## Gallus gallus NP_001193425.1 (fructose-bisphosphate aldolase C)

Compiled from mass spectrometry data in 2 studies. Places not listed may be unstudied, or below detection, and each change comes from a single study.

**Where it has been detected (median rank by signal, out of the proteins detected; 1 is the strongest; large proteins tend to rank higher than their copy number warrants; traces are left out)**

- DF-1 cells; no. 12 of 2800 (1 study)
- DF-1 cells (Gallus gallus with Infectious bursal disease virus); no. 13 of 2900 (1 study)
- upper beak epithelium; no. 45 of 1500 (1 study)
- egg tooth; no. 69 of 1400 (1 study)